## Proteome of re-adherent versus spheroid human epithelial ovarian cancer cells

Cultured human epithelial ovarian cancer cells were grown as free-floating spheroids, which model the detachment that starts metastatic spread. Spheroids were then allowed to attach to a surface again, and these re-adherent cells stand in for secondary tumours. The comparison shows what changes in the cells' protein content when spheroids re-attach.

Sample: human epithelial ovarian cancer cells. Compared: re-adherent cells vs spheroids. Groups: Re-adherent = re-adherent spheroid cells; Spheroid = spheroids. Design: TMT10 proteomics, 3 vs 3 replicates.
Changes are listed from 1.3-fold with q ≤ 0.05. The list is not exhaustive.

Of 6658 proteins compared, 42 were higher and 12 lower in “Re-adherent” than in “Spheroid”.

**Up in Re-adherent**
IL1B [P01584]; 2.7×, q=0.006
FILIP1L [Q4L180]; 2.5×, q=0.006
SOD2 [P04179]; 2.4×, q=0.004
CFB [P00751]; 2.1×, q=0.004
ASS1 [P00966]; 1.7×, q=0.004
ICAM1 [P05362]; 1.6×, q=0.006
SLC4A10 [Q6U841]; 1.6×, q=0.008
GBP2 [P32456]; 1.6×, q=0.006
SERPINE2 [P07093]; 1.6×, q=0.006
DEPTOR [Q8TB45]; 1.5×, q=0.05
SLC5A3 [P53794]; 1.5×, q=0.007
PLIN2 [Q99541]; 1.5×, q=0.004
IFIT1 [P09914]; 1.5×, q=0.01
S100A1 [P23297]; 1.5×, q=0.03
FN1 [P02751]; 1.5×, q=0.05
SDC4 [P31431]; 1.5×, q=0.01
ADSS1 [Q8N142]; 1.4×, q=0.04
IFIT3 [O14879]; 1.4×, q=0.03
AKR1B1 [P15121]; 1.4×, q=0.02
CALB2 [P22676]; 1.4×, q=0.01
PARP9 [Q8IXQ6]; 1.4×, q=0.03
SLC38A1 [Q9H2H9]; 1.4×, q=0.02
THEMIS2 [Q5TEJ8]; 1.4×, q=0.02
TNFAIP2 [Q03169]; 1.4×, q=0.02
APOE [P02649]; 1.4×, q=0.006
MX1 [P20591]; 1.4×, q=0.01
GBP1 [P32455]; 1.4×, q=0.01
RIGI [O95786]; 1.4×, q=0.03
TAP2 [Q03519]; 1.4×, q=0.004
FADS3 [Q9Y5Q0]; 1.4×, q=0.01
LAMP2 [P13473]; 1.3×, q=0.004
TFPI2 [P48307]; 1.3×, q=0.03
SLC38A2 [Q96QD8]; 1.3×, q=0.01
REEP6 [Q96HR9]; 1.3×, q=0.02
MFGE8 [Q08431]; 1.3×, q=0.03
POTEF [A5A3E0]; 1.3×, q=0.05
ITGB8 [P26012]; 1.3×, q=0.02
ASAH1 [Q13510]; 1.3×, q=0.006
MGST3 [O14880]; 1.3×, q=0.01
REEP3 [Q6NUK4]; 1.3×, q=0.01
PLOD2 [O00469]; 1.3×, q=0.01
PAX8 [Q06710]; 1.3×, q=0.01

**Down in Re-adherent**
TGFB1 [P01137]; 1.6×, q=0.01
TMSB10 [P63313]; 1.5×, q=0.03
SPC25 [Q9HBM1]; 1.5×, q=0.004
CDKN1C [P49918]; 1.5×, q=0.03
CT45A6 [P0DMU7]; 1.4×, q=0.02
FAM168A [Q92567]; 1.4×, q=0.01
GINS4 [Q9BRT9]; 1.4×, q=0.01
ITGB4 [P16144]; 1.3×, q=0.006
GINS3 [Q9BRX5]; 1.3×, q=0.01
MMTAG2 [Q9BU76]; 1.3×, q=0.03
NUSAP1 [Q9BXS6]; 1.3×, q=0.04
JUND [P17535]; 1.3×, q=0.03

Many of the proteins higher after re-attachment are interferon-stimulated (IFIT1, IFIT3, MX1, GBP1, GBP2, RIG-I, PARP9, TAP2) or typical NF-kB targets (IL1B, SOD2, ICAM1, CFB, TNFAIP2). Among the lower ones are DNA replication and mitotic proteins such as GINS3, GINS4, SPC25 and NUSAP1. All differences are modest, at most 2.7-fold.